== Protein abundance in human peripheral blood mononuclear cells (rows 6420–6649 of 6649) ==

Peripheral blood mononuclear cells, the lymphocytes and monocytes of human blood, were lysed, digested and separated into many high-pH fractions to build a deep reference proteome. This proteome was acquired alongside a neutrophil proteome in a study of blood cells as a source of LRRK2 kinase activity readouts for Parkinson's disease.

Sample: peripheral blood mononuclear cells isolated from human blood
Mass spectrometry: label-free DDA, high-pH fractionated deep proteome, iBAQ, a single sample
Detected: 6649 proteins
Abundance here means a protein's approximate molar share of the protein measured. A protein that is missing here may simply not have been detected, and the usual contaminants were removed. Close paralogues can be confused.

rank	gene	protein	share (ppm)
6420	COBLL1	Cordon-bleu protein-like 1	0.33
6421	TFB2M	Dimethyladenosine transferase 2, mitochondrial	0.33
6422	LRRC31	Leucine-rich repeat-containing protein 31	0.32
6423	GNAO1	Guanine nucleotide-binding protein G(o) subunit alpha	0.32
6424	ZMYM4	Zinc finger MYM-type protein 4	0.32
6425	CPD	Carboxypeptidase D	0.31
6426	C2	Complement C2	0.31
6427	FAM120C	Constitutive coactivator of PPAR-gamma-like protein 2	0.31
6428	KIF21A	Kinesin-like protein KIF21A	0.31
6429	ARSD	Arylsulfatase D	0.31
6430	AGPAT4	1-acyl-sn-glycerol-3-phosphate acyltransferase delta	0.31
6431	PLEKHA5	Pleckstrin homology domain-containing family A member 5	0.31
6432	MARF1	Meiosis regulator and mRNA stability factor 1	0.31
6433	ATP13A2	Polyamine-transporting ATPase 13A2	0.31
6434	CABIN1	Calcineurin-binding protein cabin-1	0.31
6435	PTP4A3	Protein tyrosine phosphatase type IVA 3	0.31
6436	TTC13	Tetratricopeptide repeat protein 13	0.31
6437	KNOP1	Lysine-rich nucleolar protein 1	0.31
6438	ERCC6	DNA excision repair protein ERCC-6	0.31
6439	SPATA20	Spermatogenesis-associated protein 20	0.3
6440	GFOD2	Glucose-fructose oxidoreductase domain-containing protein 2	0.3
6441	YEATS2	YEATS domain-containing protein 2	0.3
6442	GAB3	GRB2-associated-binding protein 3	0.3
6443	GAB2	GRB2-associated-binding protein 2	0.3
6444	ARHGEF11	Rho guanine nucleotide exchange factor 11	0.29
6445	OTUD7B	OTU domain-containing protein 7B	0.29
6446	CYP2S1	Cytochrome P450 2S1	0.29
6447	KMT2B	Histone-lysine N-methyltransferase 2B	0.29
6448	KNTC1	Kinetochore-associated protein 1	0.29
6449	ZC3H12A	Endoribonuclease ZC3H12A	0.29
6450	DOCK1	Dedicator of cytokinesis protein 1	0.29
6451	FCHSD2	F-BAR and double SH3 domains protein 2	0.29
6452	TRPM4	Transient receptor potential cation channel subfamily M member 4	0.29
6453	USP36	Ubiquitin carboxyl-terminal hydrolase 36	0.29
6454	SERPINA10	Protein Z-dependent protease inhibitor	0.29
6455	ARID3B	AT-rich interactive domain-containing protein 3B	0.29
6456	NLRC3	NLR family CARD domain-containing protein 3	0.29
6457	KANSL1	KAT8 regulatory NSL complex subunit 1	0.29
6458	TNKS1BP1	182 kDa tankyrase-1-binding protein	0.28
6459	CREBRF	CREB3 regulatory factor	0.28
6460	UBXN2A	UBX domain-containing protein 2A	0.28
6461	DEGS1	Sphingolipid delta(4)-desaturase DES1	0.28
6462	MORC2	ATPase MORC2	0.28
6463	RARA	Retinoic acid receptor alpha	0.28
6464	TNRC6C	Trinucleotide repeat-containing gene 6C protein	0.28
6465	USP34	Ubiquitin carboxyl-terminal hydrolase 34	0.28
6466	ARHGAP32	Rho GTPase-activating protein 32	0.28
6467	PIBF1	Progesterone-induced-blocking factor 1	0.27
6468	MZT2B/MZT2A	Mitotic-spindle organizing protein 2B	0.27
6469	RBM23	Probable RNA-binding protein 23	0.27
6470	WDHD1	WD repeat and HMG-box DNA-binding protein 1	0.27
6471	SCAP	Sterol regulatory element-binding protein cleavage-activating protein	0.26
6472	ZSCAN26	Zinc finger and SCAN domain-containing protein 26	0.26
6473	HAL	Histidine ammonia-lyase	0.26
6474	LMO7	LIM domain only protein 7	0.26
6475	MAPT	Microtubule-associated protein tau	0.26
6476	ZNF346	Zinc finger protein 346	0.26
6477	MTO1	5-taurinomethyluridine-[tRNA] synthase subunit MTO1, mitochondrial	0.26
6478	FOXO3	Forkhead box protein O3	0.26
6479	MAP2K7	Dual specificity mitogen-activated protein kinase kinase 7	0.26
6480	PTPRF	Receptor-type tyrosine-protein phosphatase F	0.26
6481	INO80	Chromatin-remodeling ATPase INO80	0.26
6482	TGM2	Protein-glutamine gamma-glutamyltransferase 2	0.26
6483	SPICE1	Spindle and centriole-associated protein 1	0.25
6484	FANCI	Fanconi anemia group I protein	0.25
6485	CEP192	Centrosomal protein of 192 kDa	0.25
6486	CAND2	Cullin-associated NEDD8-dissociated protein 2	0.25
6487	FCRL3	Fc receptor-like protein 3	0.25
6488	E2F3	Transcription factor E2F3	0.25
6489	CDK16	Cyclin-dependent kinase 16	0.24
6490	SLC8A1	Sodium/calcium exchanger 1	0.24
6491	DNAJC6	Auxilin	0.24
6492	KANSL3	KAT8 regulatory NSL complex subunit 3	0.23
6493	TNXB	Tenascin-X	0.23
6494	OSBPL6	Oxysterol-binding protein-related protein 6	0.23
6495	TMEM135	Transmembrane protein 135	0.23
6496	TBC1D8B	TBC1 domain family member 8B	0.23
6497	DDHD1	Phospholipase DDHD1	0.23
6498	PSD3	PH and SEC7 domain-containing protein 3	0.22
6499	UVSSA	UV-stimulated scaffold protein A	0.22
6500	NRDE2	Nuclear exosome regulator NRDE2	0.22
6501	DCAF5	DDB1- and CUL4-associated factor 5	0.22
6502	ARHGAP24	Rho GTPase-activating protein 24	0.21
6503	INSR	Insulin receptor	0.21
6504	AGO4	Protein argonaute-4	0.21
6505	UHRF1	E3 ubiquitin-protein ligase UHRF1	0.21
6506	R3HDM1	R3H domain-containing protein 1	0.21
6507	ZFPM1	Zinc finger protein ZFPM1	0.21
6508	ABTB1	Ankyrin repeat and BTB/POZ domain-containing protein 1	0.21
6509	ZNF280D	Zinc finger protein 280D	0.21
6510	KIF21B	Kinesin-like protein KIF21B	0.2
6511	ZNF292	Zinc finger protein 292	0.2
6512	FGGY	FGGY carbohydrate kinase domain-containing protein	0.2
6513	ZBTB21	Zinc finger and BTB domain-containing protein 21	0.2
6514	TNFRSF1A	Tumor necrosis factor receptor superfamily member 1A	0.2
6515	NFXL1	NF-X1-type zinc finger protein NFXL1	0.2
6516	SMG6	Telomerase-binding protein EST1A	0.2
6517	SERPINA6	Corticosteroid-binding globulin	0.2
6518	DNASE1L1	Deoxyribonuclease-1-like 1	0.2
6519	WWC3	Protein WWC3	0.2
6520	IGF1R	Insulin-like growth factor 1 receptor	0.19
6521	PLCB1	1-phosphatidylinositol 4,5-bisphosphate phosphodiesterase beta-1	0.19
6522	BLTP1	Bridge-like lipid transfer protein family member 1	0.19
6523	JUP	Junction plakoglobin	0.19
6524	ICE2	Little elongation complex subunit 2	0.19
6525	TBC1D22B	TBC1 domain family member 22B	0.19
6526	ERCC6L	DNA excision repair protein ERCC-6-like	0.19
6527	AGRN	Agrin	0.19
6528	DSCAML1/DSCAM	Cell adhesion molecule DSCAML1	0.19
6529	TBL1X	F-box-like/WD repeat-containing protein TBL1X	0.19
6530	CUL9	Cullin-9	0.18
6531	RBM47	RNA-binding protein 47	0.18
6532	NPRL3	GATOR1 complex protein NPRL3	0.18
6533	R3HDM2	R3H domain-containing protein 2	0.18
6534	LTV1	Protein LTV1 homolog	0.18
6535	ZCCHC9	Zinc finger CCHC domain-containing protein 9	0.18
6536	CDH5	Cadherin-5	0.18
6537	WLS	Protein wntless homolog	0.18
6538	DISC1	Disrupted in schizophrenia 1 protein	0.18
6539	NOCT	Nocturnin	0.17
6540	ACAD10	Acyl-CoA dehydrogenase family member 10	0.17
6541	EVI5	Ecotropic viral integration site 5 protein homolog	0.17
6542	ASS1	Argininosuccinate synthase	0.17
6543	LATS1	Serine/threonine-protein kinase LATS1	0.17
6544	TENM4	Teneurin-4	0.17
6545	CEP85L	Centrosomal protein of 85 kDa-like	0.17
6546	MAPK8IP3	C-Jun-amino-terminal kinase-interacting protein 3	0.17
6547	TRAF3	TNF receptor-associated factor 3	0.17
6548	CNTLN	Centlein	0.16
6549	ATG16L2	Protein Atg16l2	0.16
6550	ATG4B	Cysteine protease ATG4B	0.16
6551	MYO1D	Unconventional myosin-Id	0.16
6552	CEP95	Centrosomal protein of 95 kDa	0.16
6553	NR1H2	Oxysterols receptor LXR-beta	0.16
6554	CCP110	Centriolar coiled-coil protein of 110 kDa	0.16
6555	CSGALNACT2	Chondroitin sulfate N-acetylgalactosaminyltransferase 2	0.16
6556	EIF2AK3	Eukaryotic translation initiation factor 2-alpha kinase 3	0.16
6557	KDM2B	Lysine-specific demethylase 2B	0.16
6558	DPP8	Dipeptidyl peptidase 8	0.16
6559	CHD6	Chromodomain-helicase-DNA-binding protein 6	0.16
6560	ABCA7	Phospholipid-transporting ATPase ABCA7	0.16
6561	ATXN7	Ataxin-7	0.16
6562	WWOX	WW domain-containing oxidoreductase	0.16
6563	PC	Pyruvate carboxylase, mitochondrial	0.16
6564	ZNF404/ZNF420	Zinc finger protein 404	0.15
6565	TTF2	Transcription termination factor 2	0.15
6566	HSPG2	Basement membrane-specific heparan sulfate proteoglycan core protein	0.15
6567	ADCK5	Uncharacterized aarF domain-containing protein kinase 5	0.15
6568	PARP8	Protein mono-ADP-ribosyltransferase PARP8	0.15
6569	MAP1B	Microtubule-associated protein 1B	0.15
6570	HERC2	E3 ubiquitin-protein ligase HERC2	0.14
6571	NSD1	Histone-lysine N-methyltransferase, H3 lysine-36 specific	0.14
6572	DNAH5	Dynein axonemal heavy chain 5	0.14
6573	COL6A3	Collagen alpha-3(VI) chain	0.14
6574	ITPKC	Inositol-trisphosphate 3-kinase C	0.14
6575	SERPINA7	Thyroxine-binding globulin	0.14
6576	RBM19	Probable RNA-binding protein 19	0.13
6577	TLR7	Toll-like receptor 7	0.13
6578	TOP2A	DNA topoisomerase 2-alpha	0.13
6579	PPFIBP1	Liprin-beta-1	0.13
6580	HIVEP2	Transcription factor HIVEP2	0.13
6581	PHF21A	PHD finger protein 21A	0.12
6582	SMPDL3B	Acid sphingomyelinase-like phosphodiesterase 3b	0.12
6583	TARBP1	tRNA (guanosine(18)-2'-O)-methyltransferase TARBP1	0.12
6584	ZFC3H1	Zinc finger C3H1 domain-containing protein	0.12
6585	NBEAL1	Neurobeachin-like protein 1	0.12
6586	ABL2	Tyrosine-protein kinase ABL2	0.12
6587	IL1RAP	Interleukin-1 receptor accessory protein	0.12
6588	WNK2	Serine/threonine-protein kinase WNK2	0.12
6589	ADNP2	Activity-dependent neuroprotector homeobox protein 2	0.12
6590	GON4L	GON-4-like protein	0.12
6591	SIRT6	NAD-dependent protein deacylase sirtuin-6	0.12
6592	WDFY3	WD repeat and FYVE domain-containing protein 3	0.11
6593	MSL2	E3 ubiquitin-protein ligase MSL2	0.11
6594	RESF1	Retroelement silencing factor 1	0.11
6595	KDM5C/KDM5D	Lysine-specific demethylase 5C	0.1
6596	RREB1	Ras-responsive element-binding protein 1	0.099
6597	NES	Nestin	0.097
6598	SNRK	SNF-related serine/threonine-protein kinase	0.092
6599	EXTL3	Exostosin-like 3	0.091
6600	KIF4A	Chromosome-associated kinesin KIF4A	0.089
6601	RAD18	E3 ubiquitin-protein ligase RAD18	0.088
6602	LCOR	Ligand-dependent corepressor	0.086
6603	BICD1	Protein bicaudal D homolog 1	0.086
6604	MAST4	Microtubule-associated serine/threonine-protein kinase 4	0.083
6605	TANC2	Protein TANC2	0.083
6606	TASOR2	Protein TASOR 2	0.082
6607	VPS13B	Intermembrane lipid transfer protein VPS13B	0.082
6608	DDX60L	Probable ATP-dependent RNA helicase DDX60-like	0.081
6609	CDK5RAP2	CDK5 regulatory subunit-associated protein 2	0.081
6610	RGPD1/RGPD2	RANBP2-like and GRIP domain-containing protein 1	0.081
6611	DST	Dystonin	0.08
6612	SNX14	Sorting nexin-14	0.08
6613	NOTCH1	Neurogenic locus notch homolog protein 1	0.079
6614	MGA	MAX gene-associated protein	0.079
6615	AMOTL1	Angiomotin-like protein 1	0.078
6616	SEC14L1	SEC14-like protein 1	0.077
6617	LRRK1	Leucine-rich repeat serine/threonine-protein kinase 1	0.075
6618	PLCH2	1-phosphatidylinositol 4,5-bisphosphate phosphodiesterase eta-2	0.075
6619	PTPRS/PTPRD	Receptor-type tyrosine-protein phosphatase S	0.071
6620	SCML2	Sex comb on midleg-like protein 2	0.07
6621	NF1	Neurofibromin	0.066
6622	WRN	Bifunctional 3'-5' exonuclease/ATP-dependent helicase WRN	0.065
6623	HERC1	Probable E3 ubiquitin-protein ligase HERC1	0.065
6624	TRPM2	Transient receptor potential cation channel subfamily M member 2	0.064
6625	ANKRD11	Ankyrin repeat domain-containing protein 11	0.063
6626	CERK	Ceramide kinase	0.06
6627	PPP1R12B	Protein phosphatase 1 regulatory subunit 12B	0.06
6628	ZC3H12C	Probable ribonuclease ZC3H12C	0.057
6629	GLE1	mRNA export factor GLE1	0.056
6630	KAT6B	Histone acetyltransferase KAT6B	0.052
6631	DNAH1	Dynein axonemal heavy chain 1	0.052
6632	TBC1D8	TBC1 domain family member 8	0.051
6633	ATR	Serine/threonine-protein kinase ATR	0.05
6634	PLCL1	Inactive phospholipase C-like protein 1	0.05
6635	LIPE	Hormone-sensitive lipase	0.049
6636	ALMS1	Centrosome-associated protein ALMS1	0.045
6637	TIAM2	Rho guanine nucleotide exchange factor TIAM2	0.045
6638	POLRMT	DNA-directed RNA polymerase, mitochondrial	0.044
6639	WDTC1	WD and tetratricopeptide repeats protein 1	0.043
6640	JAKMIP1	Janus kinase and microtubule-interacting protein 1	0.043
6641	CRYBG3	Very large A-kinase anchor protein	0.042
6642	ULK1	Serine/threonine-protein kinase ULK1	0.039
6643	SACS	Sacsin	0.037
6644	RGPD8	RANBP2-like and GRIP domain-containing protein 8	0.037
6645	XYLT1	Xylosyltransferase 1	0.034
6646	CDC42BPA	Serine/threonine-protein kinase MRCK alpha	0.029
6647	TNRC18	Trinucleotide repeat-containing gene 18 protein	0.018
6648	TTN	Titin	0.014
6649	JMJD1C	Probable JmjC domain-containing histone demethylation protein 2C	0.008